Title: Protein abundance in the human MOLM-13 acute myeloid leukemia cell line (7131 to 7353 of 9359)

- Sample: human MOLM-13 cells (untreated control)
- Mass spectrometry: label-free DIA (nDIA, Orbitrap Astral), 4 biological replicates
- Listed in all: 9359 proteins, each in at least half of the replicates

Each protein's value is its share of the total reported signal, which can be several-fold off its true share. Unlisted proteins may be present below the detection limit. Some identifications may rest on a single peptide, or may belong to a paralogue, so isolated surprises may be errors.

- EZH1	6.1 ppm
- WHR1	6.1 ppm
- TNRC6A	6.1 ppm
- DEPDC5	6.1 ppm
- FBXO46	6.1 ppm
- PJA2	6.1 ppm
- SCLT1	6.1 ppm
- IFI16	6.1 ppm
- STIM2	6.1 ppm
- TULP3	6.1 ppm
- NFATC1	6.1 ppm
- STAR	6.1 ppm
- CMBL	6.1 ppm
- RASSF4	6.1 ppm
- MSRB3	6.1 ppm
- GPAM	6.1 ppm
- MYBL2	6.1 ppm
- DCAF5	6.1 ppm
- LRRC42	6.1 ppm
- SLC6A8	6.1 ppm
- CENPO	6.1 ppm
- RNF138	6.1 ppm
- JADE1	6.1 ppm
- ZNF512B	6.1 ppm
- CCDC167	6.1 ppm
- MARVELD1	6.1 ppm
- SNX24	6 ppm
- PRDM2	6 ppm
- KXD1	6 ppm
- YIPF1	6 ppm
- UBN1	6 ppm
- CROT	6 ppm
- CSNK1G1	6 ppm
- SDHAF4	6 ppm
- DHRS3	6 ppm
- AREL1	6 ppm
- MED26	6 ppm
- NSUN5P2	6 ppm
- PRKAR1B	6 ppm
- FCER1G	6 ppm
- GPC3	6 ppm
- CIB1	6 ppm
- SMARCA1	6 ppm
- TMEM50B	6 ppm
- FAM193A	6 ppm
- CHST10	6 ppm
- FAM133A	6 ppm
- PEX26	6 ppm
- C18orf21	6 ppm
- NDST1	6 ppm
- TAB2	5.9 ppm
- FZR1	5.9 ppm
- SUV39H2	5.9 ppm
- BCDIN3D	5.9 ppm
- MGAT5	5.9 ppm
- ZNF100	5.9 ppm
- PKNOX1	5.9 ppm
- PACSIN3	5.9 ppm
- STX11	5.9 ppm
- HMGN4	5.9 ppm
- GATAD1	5.9 ppm
- FAM83D	5.9 ppm
- PHKA1	5.9 ppm
- TMEM115	5.9 ppm
- PROSER3	5.9 ppm
- PHACTR2	5.9 ppm
- SLC39A6	5.9 ppm
- ETFRF1	5.9 ppm
- EDEM1	5.9 ppm
- CEP78	5.9 ppm
- ZMYM1	5.9 ppm
- HYCC2	5.9 ppm
- TAF1	5.9 ppm
- POLQ	5.9 ppm
- RCAN1	5.9 ppm
- UGGT2	5.9 ppm
- COX14	5.9 ppm
- NEK1	5.9 ppm
- TAF13	5.9 ppm
- PEAK1	5.9 ppm
- CEBPE	5.9 ppm
- PRUNE2	5.9 ppm
- CD68	5.8 ppm
- SLX4	5.8 ppm
- IFIT3	5.8 ppm
- MBTPS2	5.8 ppm
- KBTBD4	5.8 ppm
- DTX2	5.8 ppm
- DENND5B	5.8 ppm
- SEC14L4	5.8 ppm
- MCRIP2	5.8 ppm
- PIGN	5.8 ppm
- MON1A	5.8 ppm
- SPATS2	5.8 ppm
- SLC7A6OS	5.8 ppm
- SNX14	5.8 ppm
- CASP8AP2	5.8 ppm
- PJA1	5.8 ppm
- COA1	5.8 ppm
- ERO1B	5.8 ppm
- CSGALNACT2	5.8 ppm
- RIN3	5.8 ppm
- MCM10	5.8 ppm
- FEM1C	5.8 ppm
- CASTOR2	5.7 ppm
- UNC119	5.7 ppm
- ZHX2	5.7 ppm
- PARP16	5.7 ppm
- FAM168A	5.7 ppm
- USP37	5.7 ppm
- SLC46A3	5.7 ppm
- CRYL1	5.7 ppm
- SLC12A5	5.7 ppm
- PNMA1	5.7 ppm
- TVP23B	5.7 ppm
- MTMR8	5.7 ppm
- ZNF587	5.7 ppm
- VANGL1	5.7 ppm
- TTL	5.7 ppm
- CLASRP	5.7 ppm
- SS18L2	5.7 ppm
- EBF3	5.7 ppm
- OPTN	5.7 ppm
- FHIP1B	5.7 ppm
- PGAP2	5.7 ppm
- JPH1	5.7 ppm
- THAP4	5.7 ppm
- MYH1	5.7 ppm
- GAL	5.7 ppm
- GRPEL2	5.7 ppm
- MLX	5.7 ppm
- HAUS7	5.7 ppm
- CEP152	5.7 ppm
- SNRK	5.7 ppm
- PBX3	5.6 ppm
- TXNL4B	5.6 ppm
- NHERF2	5.6 ppm
- ABL1	5.6 ppm
- XYLT2	5.6 ppm
- TIMP2	5.6 ppm
- GATA2	5.6 ppm
- CDKN1B	5.6 ppm
- CDK11A	5.6 ppm
- DENND6A	5.6 ppm
- DNAJC14	5.6 ppm
- CARD6	5.6 ppm
- FAM117B	5.6 ppm
- TATDN2	5.6 ppm
- ABCA2	5.6 ppm
- CYB561	5.6 ppm
- ZNF629	5.6 ppm
- RRAGA	5.6 ppm
- SUMO3	5.6 ppm
- HERC3	5.6 ppm
- EEPD1	5.6 ppm
- USP33	5.6 ppm
- GALNT3	5.6 ppm
- CDPF1	5.6 ppm
- DPH3	5.6 ppm
- ANKRD13B	5.6 ppm
- PTP4A1	5.6 ppm
- CCDC77	5.6 ppm
- MUC1	5.6 ppm
- SH3PXD2B	5.6 ppm
- IFRD1	5.6 ppm
- IGFBP2	5.6 ppm
- BMP8A	5.5 ppm
- P4HTM	5.5 ppm
- HABP2	5.5 ppm
- ATP5IF1	5.5 ppm
- BCAR1	5.5 ppm, found in 2 of 4
- MAP2K5	5.5 ppm
- BTBD1	5.5 ppm
- RBM41	5.5 ppm
- PBLD	5.5 ppm
- ZNF146	5.5 ppm
- SDC4	5.5 ppm
- STARD4	5.5 ppm
- NOMO1	5.5 ppm
- SH2D3C	5.5 ppm
- FBXL15	5.5 ppm
- LARP1B	5.5 ppm
- SNAPC4	5.5 ppm
- PRELID1	5.5 ppm
- TADA2B	5.5 ppm
- METTL25	5.5 ppm
- SCAI	5.5 ppm
- ZNF654	5.5 ppm
- ACAP3	5.5 ppm
- NMNAT3	5.5 ppm
- ARHGAP19	5.5 ppm
- SSH2	5.5 ppm
- SH3BP5L	5.5 ppm
- KIFAP3	5.5 ppm
- TMEM186	5.5 ppm
- STN1	5.4 ppm
- TNFAIP3	5.4 ppm
- MCUB	5.4 ppm
- ADCY7	5.4 ppm
- TESMIN	5.4 ppm
- RAMAC	5.4 ppm
- GLCE	5.4 ppm
- DGKE	5.4 ppm
- STK35	5.4 ppm
- KDM8	5.4 ppm
- DTD2	5.4 ppm
- TAF1C	5.4 ppm
- RNF135	5.4 ppm
- FANCG	5.4 ppm
- GANC	5.4 ppm
- DCAF8L2	5.4 ppm
- E2F5	5.4 ppm
- CHRNG	5.4 ppm, found in 3 of 4
- RSAD1	5.4 ppm
- PHF21A	5.4 ppm
- ZBTB9	5.4 ppm
- EPC1	5.4 ppm
- SLC9A1	5.4 ppm
- PCTP	5.4 ppm
- MKNK2	5.3 ppm
- SENP7	5.3 ppm
- HOOK2	5.3 ppm
- TFEB	5.3 ppm